Bub3 – BUB3 mitotic checkpoint protein in Rattus norvegicus

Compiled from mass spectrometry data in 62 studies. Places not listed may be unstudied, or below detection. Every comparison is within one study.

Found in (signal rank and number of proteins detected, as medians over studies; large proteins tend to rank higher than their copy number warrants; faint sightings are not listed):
- atrial cardiomyocytes [rank 390 of 4400 (1 study)]
- heart primordium [rank 680 of 7200 (1 study)]
- thymus [rank 520 of 3800 (1 study)]
- primitive heart tube [rank 880 of 7100 (1 study)]
- cultured neuronal cells [rank 820 of 6300 (1 study)]
- astrocytes [rank 640 of 3700 (1 study)]
- RCS cells [rank 720 of 3400 (1 study)]
- R28 cells [rank 810 of 4200 (1 study)]
- oligodendrocyte precursor cells [rank 770 of 3400 (1 study)]
- testis [rank 890 of 4400 (2 studies, 800 to 980)]
- lung [rank 1200 of 7600 (2 studies, 1100 to 1300)]
- INS-1E cells [rank 1100 of 6300 (2 studies, 980 to 1200)]
- PC12 cells [rank 920 of 3700 (2 studies, 840 to 1000)]
- INS-1 cells [rank 1200 of 5000 (1 study)]
- cortical neurons [rank 950 of 3300 (2 studies, 690 to 1200)]
- submandibular gland [rank 1200 of 4700 (1 study)]
- bone marrow mesenchymal stromal cells [rank 1500 of 7300 (1 study)]
- kidney [rank 1600 of 6200 (4 studies, 1200 to 2200)]
- NR8383 cells [rank 1600 of 6000 (1 study)]
- prostate [rank 1300 of 3900 (1 study)]
- medial amygdala [rank 1600 of 4500 (1 study)]
- colon [rank 1000 of 1800 (1 study)]
- spermatids [rank 1600 of 4200 (1 study)]
- Sertoli cells [rank 1700 of 4400 (1 study)]
- spermatocytes [rank 1800 of 4300 (1 study)]
- liver [rank 1700 of 3700 (5 studies, 1400 to 2600)]
- skeletal muscle [rank 1700 of 3400 (1 study)]
- heart left ventricle [rank 1700 of 3300 (1 study)]
- ovary [rank 1500 of 2300 (1 study)]
- cerebral cortex [rank 2100 of 3900 (1 study)]
- trigeminal ganglion [rank 2300 of 4800 (1 study)]
- cardiomyocytes [rank 2100 of 4000 (3 studies, 1700 to 2900)]
- glomerulus [rank 2700 of 6200 (1 study)]
- heart [rank 2300 of 4500 (4 studies, 1700 to 2800)]
- hippocampus [rank 2400 of 4800 (7 studies, 1800 to 3000)]
- brain [rank 2600 of 5400 (2 studies, 1700 to 3500)]
- medial prefrontal cortex [rank 2400 of 4500 (1 study)]
- neurointermediate lobe of pituitary [rank 3100 of 7400 (2 studies, 2100 to 4100)]
- nucleus accumbens [rank 2800 of 5900 (2 studies)]
- frontal cortex [rank 3000 of 5800 (2 studies, 2800 to 3200)]
- right atrium [rank 3100 of 5700 (1 study)]
- spinal cord [rank 3500 of 6700 (2 studies, 3400 to 3600)]
- kidney tubules [rank 3500 of 5900 (1 study)]
- left atrium [rank 3500 of 5600 (1 study)]
- right ventricle [rank 3500 of 5300 (1 study)]
- cerebellum molecular layer [rank 3500 of 5100 (1 study)]
- left ventricle [rank 3700 of 5400 (1 study)]

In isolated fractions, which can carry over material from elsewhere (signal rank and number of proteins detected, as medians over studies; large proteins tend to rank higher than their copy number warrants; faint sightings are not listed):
- forebrain, nucleus [rank 60 of 850 (1 study)]
- INS-1E cells, membranes [rank 460 of 9300 (1 study)]
- cultured neuronal cells, culture medium [rank 570 of 2900 (1 study)]
- L6 myoblasts, membranes [rank 1300 of 6200 (1 study)]
- INS-1E cells, nucleus [rank 1800 of 9300 (1 study)]
- INS-1E cells, cytoplasm [rank 1600 of 6800 (1 study)]

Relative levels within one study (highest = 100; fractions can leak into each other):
- testis 100, lung 50, kidney 46, skeletal muscle 31
- fractions of INS-1E cells: membranes 100, whole 38, nucleus 23, cytoplasm 22

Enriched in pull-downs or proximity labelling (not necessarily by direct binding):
- AKAP2 immunoprecipitation vs control IgG, in anti-AKAP2 immunoprecipitations from primary rat cardiac fibroblasts: quantified only in AKAP2 IP (n=3)

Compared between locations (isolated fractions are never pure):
- cardiac fibroblasts vs cardiomyocytes, in Rattus norvegicus: 1.5-fold lower (n=3)
- cytoplasm vs total lysate, in Rattus norvegicus INS-1E cells: 2.4-fold lower (n=3)
- membrane fraction vs total lysate, in Rattus norvegicus INS-1E cells: 1.9-fold higher (n=3)
- nucleus vs total lysate, in Rattus norvegicus INS-1E cells: 1.8-fold lower (n=3)
- testis vs kidney, in Rattus norvegicus: 2.2-fold higher (n=4)
- testis vs liver, in Rattus norvegicus: 1.9-fold higher (n=3)